Macaca fascicularis RBMX RNA-binding motif protein, X chromosome

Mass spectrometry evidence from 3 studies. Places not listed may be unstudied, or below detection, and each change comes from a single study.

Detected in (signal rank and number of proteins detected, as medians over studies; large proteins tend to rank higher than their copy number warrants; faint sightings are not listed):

cerebral cortex [rank 1200 of 5300 (1 study)]
liver [rank 1500 of 4300 (1 study)]
spinal cord [rank 2000 of 5200 (1 study)]

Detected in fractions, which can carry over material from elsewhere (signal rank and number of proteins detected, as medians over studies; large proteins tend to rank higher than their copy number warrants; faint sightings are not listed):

cerebral cortex, synaptosomes [rank 570 of 7900 (1 study)]